== Frq1, Frequenin-1 in Drosophila melanogaster ==

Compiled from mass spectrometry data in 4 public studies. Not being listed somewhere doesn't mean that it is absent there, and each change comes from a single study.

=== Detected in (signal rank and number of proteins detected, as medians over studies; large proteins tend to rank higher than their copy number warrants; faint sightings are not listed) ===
* head	rank 1100 of 5300 (3 studies, 810 to 1200)
* larva	rank 2100 of 5000 (1 study)
* prepupa	rank 3500 of 6900 (1 study)